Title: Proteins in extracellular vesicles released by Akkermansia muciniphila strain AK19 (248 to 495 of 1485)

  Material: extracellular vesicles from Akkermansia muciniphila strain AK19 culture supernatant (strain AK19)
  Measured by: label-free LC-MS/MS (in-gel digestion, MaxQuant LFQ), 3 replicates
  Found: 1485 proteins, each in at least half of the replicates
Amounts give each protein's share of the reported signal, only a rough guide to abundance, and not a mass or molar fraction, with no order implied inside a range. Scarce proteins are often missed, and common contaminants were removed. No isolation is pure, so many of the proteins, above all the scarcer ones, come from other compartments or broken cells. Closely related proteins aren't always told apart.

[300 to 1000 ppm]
Beta-hexosaminidase Amuc_2136 (Amuc_2136); ATP synthase gamma chain (atpG); S-adenosylmethionine synthase (metK); Bifunctional protein PyrR (pyrR); Large ribosomal subunit protein uL16 (rplP); Small ribosomal subunit protein uS15 (rpsO); Small ribosomal subunit protein bS20 (rpsT); AIR carboxylase family protein (WP_012419174.1); pseudouridine synthase (WP_012419300.1); recombinase RecA (WP_012419715.1); OmpA family protein (WP_012419734.1); phosphoglycerate dehydrogenase (WP_012419757.1); prepilin-type N-terminal cleavage/methylation domain-containing protein (WP_012419796.1); elongation factor P (WP_012419922.1); fumarate reductase/succinate dehydrogenase flavoprotein subunit (WP_012420029.1); hypothetical protein (WP_012420031.1); ribosome-associated translation inhibitor RaiA (WP_012420042.1); DUF2589 domain-containing protein (WP_012420052.1); GDP-mannose 4,6-dehydratase (WP_012420289.1); enoyl-ACP reductase (WP_012420677.1); porphobilinogen synthase (WP_012420762.1).
translation initiation factor IF-3 (WP_012420765.1); adenylosuccinate lyase (WP_022197191.1); NADP-specific glutamate dehydrogenase (WP_022197349.1); alcohol dehydrogenase catalytic domain-containing protein (WP_022197667.1); MotA/TolQ/ExbB proton channel family protein (WP_022197693.1); 50S ribosomal protein L11 (WP_022197881.1); ATP-dependent Clp protease proteolytic subunit (WP_022197884.1); glycoside hydrolase family 57 protein (WP_022198260.1); dihydroorotase (WP_022198659.1); 3-deoxy-manno-octulosonate cytidylyltransferase (WP_022198711.1); polyprenyl synthetase family protein (WP_022396021.1); 6-phosphofructokinase (WP_022396132.1); 30S ribosomal protein S6 (WP_022396138.1); UMP kinase (WP_022396299.1); GspE/PulE family protein (WP_022396635.1); porin family protein (WP_022396750.1); 4-hydroxy-tetrahydrodipicolinate synthase (WP_022396966.1); Gfo/Idh/MocA family oxidoreductase (WP_022397076.1); ACP S-malonyltransferase (WP_022397268.1); hypothetical protein (WP_022397327.1); phosphoribosylaminoimidazolesuccinocarboxamide synthase (WP_022397579.1).
protein MraZ (WP_022397704.1); LysM peptidoglycan-binding domain-containing protein (WP_022397927.1); NAD(P)-dependent oxidoreductase (WP_022398263.1); acetolactate synthase small subunit (WP_031930536.1); rubrerythrin family protein (WP_031931504.1); argininosuccinate lyase (WP_035196275.1); type II secretion system F family protein (WP_046435767.1); hypothetical protein (WP_046435989.1); biopolymer transporter ExbD (WP_046436761.1); trigger factor (WP_065528672.1); type B 50S ribosomal protein L36 (WP_065529996.1); hypothetical protein (WP_094139450.1); sigma 54-interacting transcriptional regulator (WP_094139933.1); E3 binding domain-containing protein (WP_102721116.1); trigger factor (WP_102721186.1); 2-isopropylmalate synthase (WP_102721366.1); SDR family oxidoreductase (WP_102721743.1); NUDIX domain-containing protein (WP_102721851.1); hypothetical protein (WP_102722199.1); DNA topoisomerase III (WP_102722227.1); adenosylcobalamin-dependent ribonucleoside-diphosphate reductase (WP_102722294.1).
L,D-transpeptidase (WP_102722484.1); 50S ribosomal protein L25 (WP_102722574.1); tetratricopeptide repeat protein (WP_102722854.1); YicC family protein (WP_102732197.1); copper resistance protein NlpE (WP_102733572.1); hypothetical protein (WP_102733629.1); fumarate hydratase (WP_102734352.1); transcription termination factor NusA (WP_102734392.1); peptidyl-prolyl cis-trans isomerase (WP_102734530.1); DEAD/DEAH box helicase (WP_102734578.1); O-acetylhomoserine aminocarboxypropyltransferase/cysteine synthase (WP_102734645.1); hypothetical protein (WP_102734724.1); FRG domain-containing protein (WP_102734736.1); isoleucine--tRNA ligase (WP_102734805.1); UDP-3-O-(3-hydroxymyristoyl)glucosamine N-acyltransferase (WP_102734853.1); hypothetical protein (WP_102734962.1); formate C-acetyltransferase (WP_102735001.1); NADP-dependent isocitrate dehydrogenase (WP_102735011.1); PEGA domain-containing protein (WP_128153533.1); transcription antitermination factor NusB (WP_128153746.1); hypothetical protein (WP_128153760.1).
autotransporter outer membrane beta-barrel domain-containing protein (WP_128153832.1); pilus assembly protein PilM (WP_128153838.1); M42 family metallopeptidase (WP_128153839.1); sulfatase-like hydrolase/transferase (WP_128191241.1); 30S ribosomal protein S11 (WP_146016571.1); insulinase family protein (WP_161994055.1); prepilin-type N-terminal cleavage/methylation domain-containing protein (WP_161994092.1); RidA family protein (WP_162852042.1); outer membrane protein assembly factor BamA (WP_180971103.1); TatD family hydrolase (WP_180971107.1); glucose-6-phosphate isomerase (WP_232051422.1); sugar phosphate nucleotidyltransferase (WP_232051430.1); glycosyltransferase (WP_233420568.1); ketol-acid reductoisomerase (WP_256151032.1).

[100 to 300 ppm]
Acetylglutamate kinase (argB); Glutamyl-tRNA(Gln) amidotransferase subunit A (gatA); Glutamate--tRNA ligase (gltX); NADH-quinone oxidoreductase subunit D (nuoD); Dihydroorotate dehydrogenase (quinone) (pyrD); Large ribosomal subunit protein bL12 (rplL); Large ribosomal subunit protein uL22 (rplV); Large ribosomal subunit protein bL32 (rpmF); Small ribosomal subunit protein bS16 (rpsP); Serine--tRNA ligase (serS); Hydroxyethylthiazole kinase (thiM); hypothetical protein (WP_012419185.1); hypothetical protein (WP_012419440.1); flotillin-like protein FloA (WP_012419766.1); 30S ribosome-binding factor RbfA (WP_012420002.1).
succinate dehydrogenase cytochrome b subunit (WP_012420030.1); cell division protein ZapB (WP_012420095.1); methylenetetrahydrofolate reductase (WP_012420096.1); aspartate-semialdehyde dehydrogenase (WP_012420305.1); thioredoxin-disulfide reductase (WP_012420309.1); beta-ketoacyl-ACP synthase II (WP_012420366.1); tRNA lysidine(34) synthetase TilS (WP_012420466.1); hypothetical protein (WP_012420530.1); 50S ribosomal protein L35 (WP_012420592.1); RIP metalloprotease RseP (WP_012420594.1); ATPase, T2SS/T4P/T4SS family (WP_012420621.1); NADH-quinone oxidoreductase subunit I (WP_012420644.1); NAD(P)H-dependent oxidoreductase subunit E (WP_012420648.1); ornithine carbamoyltransferase (WP_012420786.1); MoxR family ATPase (WP_012420813.1).
DNA/RNA-binding protein (WP_012421062.1); carbon-nitrogen hydrolase (WP_012421141.1); alanine racemase (WP_022196945.1); bifunctional UDP-3-O-[3-hydroxymyristoyl] N-acetylglucosamine deacetylase/3-hydroxyacyl-ACP dehydratase (WP_022197214.1); BlaI/MecI/CopY family transcriptional regulator (WP_022197359.1); tryptophan synthase subunit alpha (WP_022197480.1); tryptophan synthase subunit beta (WP_022197481.1); anthranilate phosphoribosyltransferase (WP_022197484.1); nucleotide exchange factor GrpE (WP_022197538.1); L,D-transpeptidase (WP_022197656.1); 4-hydroxy-tetrahydrodipicolinate synthase (WP_022197857.1); SDR family oxidoreductase (WP_022197961.1); hypothetical protein (WP_022198325.1); hypothetical protein (WP_022198480.1); prepilin-type N-terminal cleavage/methylation domain-containing protein (WP_022198581.1).
saccharopine dehydrogenase family protein (WP_022198691.1); M15 family metallopeptidase (WP_022198780.1); phosphatidylserine decarboxylase (WP_022198805.1); 3-deoxy-8-phosphooctulonate synthase (WP_022396315.1); UDP-N-acetylmuramate:L-alanyl-gamma-D-glutamyl-meso-diaminopimelate ligase (WP_022396320.1); thioredoxin (WP_022396328.1); glutamine amidotransferase (WP_022396487.1); 6,7-dimethyl-8-ribityllumazine synthase (WP_022396524.1); alpha-L-fucosidase (WP_022396554.1); 2-oxo acid dehydrogenase subunit E2 (WP_022396815.1); tetratricopeptide repeat protein (WP_022396939.1); 50S ribosomal protein L7/L12 (WP_022396951.1); rubrerythrin (WP_022397298.1); type IV pilus twitching motility protein PilT (WP_022397530.1); F0F1 ATP synthase subunit alpha (WP_022397542.1).
biopolymer transporter ExbD (WP_022397595.1); prepilin-type N-terminal cleavage/methylation domain-containing protein (WP_022397614.1); 50S ribosomal protein L29 (WP_022397797.1); peptidylprolyl isomerase (WP_022397903.1); HU family DNA-binding protein (WP_022398307.1); glycosyltransferase (WP_022398345.1); L-fucose mutarotase (WP_031931519.1); aminotransferase class I/II-fold pyridoxal phosphate-dependent enzyme (WP_035196622.1); ATP-dependent Clp protease ATP-binding subunit ClpX (WP_046434524.1); nicotinate-nucleotide adenylyltransferase (WP_046435121.1); methionine--tRNA ligase (WP_046435245.1); citrate synthase (WP_046435771.1); hypothetical protein (WP_046435985.1); hypothetical protein (WP_046436086.1); methylmalonyl-CoA mutase subunit beta (WP_046436324.1).
16S rRNA (uracil(1498)-N(3))-methyltransferase (WP_046437061.1); ATP-binding cassette domain-containing protein (WP_046437583.1); signal peptidase II (WP_065529542.1); ATP synthase F0 subunit B (WP_094136914.1); type I methionyl aminopeptidase (WP_094137219.1); AGE family epimerase/isomerase (WP_094139574.1); dihydrodipicolinate synthase family protein (WP_094139575.1); MotA/TolQ/ExbB proton channel family protein (WP_094139629.1); HD domain-containing protein (WP_094140540.1); hypothetical protein (WP_094140690.1); KH domain-containing protein (WP_102711411.1); cell division protein FtsA (WP_102713795.1); N-acetylglucosamine-6-phosphate deacetylase (WP_102721117.1); GTP cyclohydrolase FolE2 (WP_102721342.1); hypothetical protein (WP_102721552.1).
glutamine-hydrolyzing GMP synthase (WP_102721589.1); ornithine carbamoyltransferase (WP_102721724.1); DNA gyrase subunit A (WP_102721757.1); phosphate acyltransferase PlsX (WP_102721846.1); O-acetylhomoserine aminocarboxypropyltransferase/cysteine synthase (WP_102722326.1); malate dehydrogenase (WP_102722480.1); YlbF family regulator (WP_102722534.1); protein translocase subunit SecD (WP_102722551.1); membrane protein insertase YidC (WP_102722769.1); methylmalonyl-CoA epimerase (WP_102722924.1); LPS export ABC transporter ATP-binding protein (WP_102732005.1); glycosyltransferase (WP_102732153.1); phosphopyruvate hydratase (WP_102733072.1); efflux RND transporter periplasmic adaptor subunit (WP_102733298.1); ABC transporter ATP-binding protein (WP_102733475.1).
N-acetyl-gamma-glutamyl-phosphate reductase (WP_102733562.1); DUF4982 domain-containing protein (WP_102733686.1); carbamoyl-phosphate synthase large subunit (WP_102733732.1); protein arginine kinase (WP_102733842.1); AAA family ATPase (WP_102733867.1); aconitate hydratase AcnA (WP_102733981.1); DNA topoisomerase (WP_102734014.1); insulinase family protein (WP_102734116.1); bifunctional hydroxymethylpyrimidine kinase/phosphomethylpyrimidine kinase (WP_102734247.1); lipocalin family protein (WP_102734312.1); discoidin domain-containing protein (WP_102734355.1); response regulator (WP_102734370.1); histidine--tRNA ligase (WP_102734486.1); class I SAM-dependent methyltransferase (WP_102734571.1); class I SAM-dependent rRNA methyltransferase (WP_102734591.1).
iron-containing alcohol dehydrogenase (WP_102734614.1); adenylosuccinate synthase (WP_102734703.1); beta-N-acetylglucosaminidase domain-containing protein (WP_102734742.1); ABC transporter ATP-binding protein (WP_102734829.1); tetratricopeptide repeat protein (WP_102734873.1); NAD(+) synthase (WP_102734899.1); autotransporter outer membrane beta-barrel domain-containing protein (WP_102734952.1); preprotein translocase subunit SecG (WP_102734964.1); glycosyltransferase family 10 (WP_102734971.1); N-acetylglucosamine-6-phosphate deacetylase (WP_102758629.1); hypothetical protein (WP_128153423.1); hypothetical protein (WP_128153543.1); type IV pilus twitching motility protein PilT (WP_128153701.1); hypothetical protein (WP_128153853.1); MFS transporter (WP_130088608.1).
autotransporter domain-containing protein (WP_161994058.1); thermonuclease family protein (WP_161994113.1); M28 family peptidase (WP_161994134.1); alpha-1,2-fucosyltransferase (WP_161994157.1); outer membrane protein assembly factor BamA (WP_162000118.1); PDZ domain-containing protein (WP_162000334.1); carboxymuconolactone decarboxylase family protein (WP_172621300.1); argininosuccinate lyase (WP_180970995.1); preQ(1) synthase (WP_197736716.1); aminotransferase class I/II-fold pyridoxal phosphate-dependent enzyme (WP_204223476.1); RNA polymerase sigma factor RpoD (WP_205074108.1); sigma-70 family RNA polymerase sigma factor (WP_232051417.1); transketolase (WP_232051453.1); DNA-directed RNA polymerase subunit beta (WP_233465539.1); transketolase (WP_240454352.1).